== GUA1 (GMP synthetase), Chlamydomonas reinhardtii [Q84UB2] ==

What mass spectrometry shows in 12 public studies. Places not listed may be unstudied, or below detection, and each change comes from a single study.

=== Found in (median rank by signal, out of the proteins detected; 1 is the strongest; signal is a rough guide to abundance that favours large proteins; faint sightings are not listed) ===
- cultured cells: no. 460 of 1900 (9 studies, middle half 410 to 530)

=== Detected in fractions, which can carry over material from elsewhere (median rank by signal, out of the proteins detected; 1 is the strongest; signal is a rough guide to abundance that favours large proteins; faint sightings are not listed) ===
- cultured cells, culture medium: no. 120 of 690 (1 study)
- flagella, membrane and matrix: no. 140 of 560 (1 study)
- cultured cells, extracellular vesicles: no. 400 of 1400 (1 study)